# Aedes aegypti 5570225, Large ribosomal subunit protein mL44 [Q16ZJ3]

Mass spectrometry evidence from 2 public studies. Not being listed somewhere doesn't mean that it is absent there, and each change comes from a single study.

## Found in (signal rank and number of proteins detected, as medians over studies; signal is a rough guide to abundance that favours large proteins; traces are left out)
- Aag-2 cells | no. 750 of 1400 (1 study)
- Aag-2 cells (Aedes aegypti with Chikungunya virus) | no. 730 of 1300 (1 study)
- midgut | no. 1500 of 2900 (1 study)